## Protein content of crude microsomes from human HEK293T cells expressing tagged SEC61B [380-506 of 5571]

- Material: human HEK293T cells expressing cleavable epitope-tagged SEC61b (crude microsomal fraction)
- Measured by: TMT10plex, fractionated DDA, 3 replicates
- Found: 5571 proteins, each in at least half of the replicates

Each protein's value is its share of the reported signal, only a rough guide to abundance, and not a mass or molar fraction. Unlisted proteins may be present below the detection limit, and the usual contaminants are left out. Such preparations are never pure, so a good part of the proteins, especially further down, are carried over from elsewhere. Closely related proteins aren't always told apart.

| gene | accession | protein | share (%) | usual location |
| --- | --- | --- | --- | --- |
| SMC1A | Q14683 | Structural maintenance of chromosomes protein 1A | 0.045 | nucleus and chromosome |
| RBM14 | Q96PK6 | RNA-binding protein 14 | 0.045 | nucleus and nucleolus |
| LRPPRC | P42704 | Leucine-rich PPR motif-containing protein, mitochondrial | 0.045 | mitochondrion and nucleus |
| RRS1 | Q15050 | Ribosome biogenesis regulatory protein homolog | 0.045 | nucleus and nucleolus |
| COPB2 | P35606 | Coatomer subunit beta' | 0.044 | cytoplasm and cytosol |
| STAU2 | Q9NUL3 | Double-stranded RNA-binding protein Staufen homolog 2 | 0.044 | cytoplasm and nucleus |
| COPA | P53621 | Coatomer subunit alpha | 0.044 | cytoplasm and Golgi |
| NASP | P49321 | Nuclear autoantigenic sperm protein | 0.044 | cytoplasm and nucleus |
| PA2G4 | Q9UQ80 | Proliferation-associated protein 2G4 | 0.044 | cytoplasm and nucleus |
| ZNF267 | Q14586 | Zinc finger protein 267 | 0.044 | nucleus |
| DDX17 | Q92841 | Probable ATP-dependent RNA helicase DDX17 | 0.044 | nucleus and nucleolus |
| SART3 | Q15020 | Spliceosome associated factor 3, U4/U6 recycling protein | 0.044 | nucleus and nucleoplasm |
| SPTBN1 | Q01082 | Spectrin beta chain, non-erythrocytic 1 | 0.043 | cytoplasm and cytoskeleton |
| NAA10 | P41227 | N-alpha-acetyltransferase 10 | 0.043 | cytoplasm and nucleus |
| ATXN2 | Q99700 | Ataxin-2 | 0.043 | cytoplasm |
| CAPZB | P47756 | F-actin-capping protein subunit beta | 0.043 | cytoplasm and cytoskeleton |
| TUFM | P49411 | Elongation factor Tu, mitochondrial | 0.043 | mitochondrion |
| AQR | O60306 | RNA helicase aquarius | 0.043 | nucleus and nucleoplasm |
| ZNF468 | Q5VIY5 | Zinc finger protein 468 | 0.043 | nucleus |
| EIF3C | Q99613 | Eukaryotic translation initiation factor 3 subunit C | 0.043 | cytoplasm |
| NOP58 | Q9Y2X3 | Nucleolar protein 58 | 0.042 | nucleus and nucleolus |
| ZNF638 | Q14966 | Zinc finger protein 638 | 0.042 | nucleus |
| PDCD6IP | Q8WUM4 | Programmed cell death 6-interacting protein | 0.042 | cytoplasm and cytosol |
| SRPRA | P08240 | Signal recognition particle receptor subunit alpha | 0.042 | endoplasmic reticulum |
| ZNF28 | P17035 | Zinc finger protein 28 | 0.042 | nucleus |
| YWHAH | Q04917 | 14-3-3 protein eta | 0.042 |  |
| SFPQ | P23246 | Splicing factor, proline- and glutamine-rich | 0.042 | nucleus and cytoplasm |
| LRPAP1 | P30533 | Alpha-2-macroglobulin receptor-associated protein | 0.042 | rough endoplasmic reticulum lumen and endoplasmic reticulum |
| ATP1B3 | P54709 | Sodium/potassium-transporting ATPase subunit beta-3 | 0.042 | apical cell membrane and basolateral cell membrane |
| HEATR1 | Q9H583 | HEAT repeat-containing protein 1 | 0.042 | nucleus and nucleolus |
| MTDH | Q86UE4 | Protein LYRIC | 0.042 | endoplasmic reticulum and nucleus |
| ZNF616 | Q08AN1 | Zinc finger protein 616 | 0.042 | nucleus |
| PRKAR1A | P10644 | cAMP-dependent protein kinase type I-alpha regulatory subunit | 0.042 | cell membrane |
| ZNF765 | Q7L2R6 | Zinc finger protein 765 | 0.041 | nucleus |
| STAU1 | O95793 | Double-stranded RNA-binding protein Staufen homolog 1 | 0.041 | cytoplasm and rough endoplasmic reticulum |
| ANP32B | Q92688 | Acidic leucine-rich nuclear phosphoprotein 32 family member B | 0.041 | nucleus and cytoplasm |
| RPLP2 | P05387 | Large ribosomal subunit protein P2 | 0.041 |  |
| RPL10 | P27635 | Large ribosomal subunit protein uL16 | 0.041 | cytoplasm |
| DDX54 | Q8TDD1 | ATP-dependent RNA helicase DDX54 | 0.041 | nucleus and nucleolus |
| SNX5 | Q9Y5X3 | Sorting nexin-5 | 0.041 | endosome and early endosome |
| GLG1 | Q92896 | Golgi apparatus protein 1 | 0.041 | Golgi and cytoplasm |
| DHX30 | Q7L2E3 | ATP-dependent RNA helicase DHX30 | 0.041 | cytoplasm and mitochondrion |
| SUGP2 | Q8IX01 | SURP and G-patch domain-containing protein 2 | 0.041 | nucleus |
| RBM4 | Q9BWF3 | RNA-binding protein 4 | 0.041 | nucleus and nucleolus |
| CCDC47 | Q96A33 | PAT complex subunit CCDC47 | 0.041 | endoplasmic reticulum and rough endoplasmic reticulum membrane |
| LAMC1 | P11047 | Laminin subunit gamma-1 | 0.041 | secreted and extracellular space |
| RPF2 | Q9H7B2 | Ribosome production factor 2 homolog | 0.041 | nucleus and nucleolus |
| ZNF791 | Q3KP31 | Zinc finger protein 791 | 0.041 | nucleus |
| ARF5 | P84085 | ADP-ribosylation factor 5 | 0.041 | Golgi and cytoplasm |
| CLINT1 | Q14677 | Clathrin interactor 1 | 0.04 | cytoplasm and perinuclear region |
| ITGB1 | P05556 | Integrin beta-1 | 0.04 | cell membrane and cell projection |
| RBM4B | Q9BQ04 | RNA-binding protein 4B | 0.04 | nucleus and nucleolus |
| VAPA | Q9P0L0 | Vesicle-associated membrane protein-associated protein A | 0.04 | endoplasmic reticulum and cell membrane |
| ATP6V1A | P38606 | V-type proton ATPase catalytic subunit A | 0.04 | cytoplasm and cytosol |
| ZNF45 | Q02386 | Zinc finger protein 45 | 0.04 | nucleus |
| ALDOC | P09972 | Fructose-bisphosphate aldolase C | 0.04 |  |
| KIF5B | P33176 | Kinesin-1 heavy chain | 0.04 | cytoplasm and cytoskeleton |
| PLS3 | P13797 | Plastin-3 | 0.04 | cytoplasm |
| SPCS2 | Q15005 | Signal peptidase complex subunit 2 | 0.039 | endoplasmic reticulum |
| KRI1 | Q8N9T8 | Protein KRI1 homolog | 0.039 |  |
| RNF213 | Q63HN8 | E3 ubiquitin-protein ligase RNF213 | 0.039 | cytoplasm and cytosol |
| KPNA2 | P52292 | Importin subunit alpha-1 | 0.039 | cytoplasm and nucleus |
| RRP12 | Q5JTH9 | RRP12-like protein | 0.039 | nucleus and nucleolus |
| HNRNPL | P14866 | Heterogeneous nuclear ribonucleoprotein L | 0.039 | nucleus and nucleoplasm |
| PSMC2 | P35998 | 26S proteasome regulatory subunit 7 | 0.039 | cytoplasm |
| DDX10 | Q13206 | Probable ATP-dependent RNA helicase DDX10 | 0.039 | cytoplasm and nucleus |
| HMOX2 | P30519 | Heme oxygenase 2 | 0.039 | microsome membrane and endoplasmic reticulum |
| PSMC3 | P17980 | 26S proteasome regulatory subunit 6A | 0.039 | cytoplasm and nucleus |
| YWHAG | P61981 | 14-3-3 protein gamma | 0.039 | cytoplasm and cytosol |
| ZFR | Q96KR1 | Zinc finger RNA-binding protein | 0.039 | nucleus and cytoplasm |
| SGPL1 | O95470 | Sphingosine-1-phosphate lyase 1 | 0.039 | endoplasmic reticulum |
| MCM4 | P33991 | DNA replication licensing factor MCM4 | 0.039 | nucleus and chromosome |
| MYDGF | Q969H8 | Myeloid-derived growth factor | 0.038 | secreted and endoplasmic reticulum |
| RAB2A | P61019 | Ras-related protein Rab-2A | 0.038 | endoplasmic reticulum and melanosome |
| MYCBP2 | O75592 | E3 ubiquitin-protein ligase MYCBP2 | 0.038 | nucleus and cell projection |
| PRPF19 | Q9UMS4 | Pre-mRNA-processing factor 19 | 0.038 | nucleus and nucleoplasm |
| YARS1 | P54577 | Tyrosine--tRNA ligase, cytoplasmic | 0.038 | cytoplasm and nucleus |
| RPS10 | P46783 | Small ribosomal subunit protein eS10 | 0.038 | cytoplasm and nucleus |
| HNRNPUL1 | Q9BUJ2 | Heterogeneous nuclear ribonucleoprotein U-like protein 1 | 0.038 | nucleus |
| SMC3 | Q9UQE7 | Structural maintenance of chromosomes protein 3 | 0.038 | nucleus and chromosome |
| SSRP1 | Q08945 | FACT complex subunit SSRP1 | 0.038 | nucleus and nucleolus |
| SEC62 | Q99442 | Translocation protein SEC62 | 0.037 | endoplasmic reticulum |
| SRRM2 | Q9UQ35 | Serine/arginine repetitive matrix protein 2 | 0.037 | nucleus |
| SRSF2 | Q01130 | Serine/arginine-rich splicing factor 2 | 0.037 | nucleus and nucleoplasm |
| PAICS | P22234 | Bifunctional phosphoribosylaminoimidazole carboxylase/phosphoribosylaminoimidazole succinocarboxamide synthetase | 0.037 |  |
| XPO1 | O14980 | Exportin-1 | 0.037 | cytoplasm and nucleus |
| SAFB2 | Q14151 | Scaffold attachment factor B2 | 0.037 | cytoplasm and nucleus |
| EIF2S3 | P41091 | Eukaryotic translation initiation factor 2 subunit 3 | 0.037 | cytoplasm and cytosol |
| ZNF768 | Q9H5H4 | Zinc finger protein 768 | 0.037 | nucleus and chromosome |
| MCM2 | P49736 | DNA replication licensing factor MCM2 | 0.037 | nucleus and chromosome |
| NSDHL | Q15738 | Sterol-4-alpha-carboxylate 3-dehydrogenase, decarboxylating | 0.037 | endoplasmic reticulum and lipid droplet |
| GEMIN8 | Q9NWZ8 | Gem-associated protein 8 | 0.037 | nucleus and gem |
| MARS1 | P56192 | Methionine--tRNA ligase, cytoplasmic | 0.037 | cytoplasm and cytosol |
| RPA1 | P27694 | Replication protein A 70 kDa DNA-binding subunit | 0.037 | nucleus and pml body |
| CAND1 | Q86VP6 | Cullin-associated NEDD8-dissociated protein 1 | 0.037 | cytoplasm and nucleus |
| BSG | P35613 | Basigin | 0.037 | melanosome and cell membrane |
| PSMD8 | P48556 | 26S proteasome non-ATPase regulatory subunit 8 | 0.036 |  |
| ATP6V0A1 | Q93050 | V-type proton ATPase 116 kDa subunit a 1 | 0.036 | cytoplasmic vesicle and clathrin-coated vesicle membrane |
| REXO4 | Q9GZR2 | RNA exonuclease 4 | 0.036 | nucleus and nucleolus |
| NME1 | P15531 | Nucleoside diphosphate kinase A | 0.036 | cytoplasm and nucleus |
| CPD | O75976 | Carboxypeptidase D | 0.036 | cell membrane |
| SPTAN1 | Q13813 | Spectrin alpha chain, non-erythrocytic 1 | 0.036 | cytoplasm and cytoskeleton |
| KHSRP | Q92945 | Far upstream element-binding protein 2 | 0.036 | nucleus and cytoplasm |
| RPL22 | P35268 | Large ribosomal subunit protein eL22 | 0.036 | cytoplasm |
| DNAJC3 | Q13217 | DnaJ homolog subfamily C member 3 | 0.036 | endoplasmic reticulum |
| CCDC9 | Q9Y3X0 | Coiled-coil domain-containing protein 9 | 0.036 |  |
| RCC2 | Q9P258 | Protein RCC2 | 0.036 | nucleus and nucleolus |
| EIF5A | P63241 | Eukaryotic translation initiation factor 5A-1 | 0.036 | cytoplasm and nucleus |
| TARS1 | P26639 | Threonine--tRNA ligase 1, cytoplasmic | 0.035 | cytoplasm |
| FAF2 | Q96CS3 | FAS-associated factor 2 | 0.035 | cytoplasm and lipid droplet |
| LMNB2 | Q03252 | Lamin-B2 | 0.035 | nucleus |
| DSP | P15924 | Desmoplakin | 0.035 | cell junction and desmosome |
| DICER1 | Q9UPY3 | Endoribonuclease Dicer | 0.035 | cytoplasm and perinuclear region |
| HNRNPH1 | P31943 | Heterogeneous nuclear ribonucleoprotein H | 0.035 | nucleus and nucleoplasm |
| PSMC4 | P43686 | 26S proteasome regulatory subunit 6B | 0.035 | cytoplasm and nucleus |
| RPSA | P08865 | Small ribosomal subunit protein uS2 | 0.035 | cell membrane and cytoplasm |
| H1-5 | P16401 | Histone H1.5 | 0.035 | nucleus and chromosome |
| P4HA2 | O15460 | Prolyl 4-hydroxylase subunit alpha-2 | 0.035 | endoplasmic reticulum |
| YWHAQ | P27348 | 14-3-3 protein theta | 0.035 | cytoplasm |
| DDX23 | Q9BUQ8 | Probable ATP-dependent RNA helicase DDX23 | 0.035 | nucleus and chromosome |
| HNRNPF | P52597 | Heterogeneous nuclear ribonucleoprotein F | 0.034 | nucleus and nucleoplasm |
| RANBP2 | P49792 | E3 SUMO-protein ligase RanBP2 | 0.034 | nucleus and nuclear pore complex |
| LDHA | P00338 | L-lactate dehydrogenase A chain | 0.034 | cytoplasm |
| SETD2 | Q9BYW2 | Histone-lysine N-methyltransferase SETD2 | 0.034 | nucleus and chromosome |
| PRRC2C | Q9Y520 | Protein PRRC2C | 0.034 | cytoplasm and stress granule |
| ZNF92 | Q03936 | Zinc finger protein 92 | 0.034 | nucleus |
| ZNF845 | Q96IR2 | Zinc finger protein 845 | 0.034 | nucleus |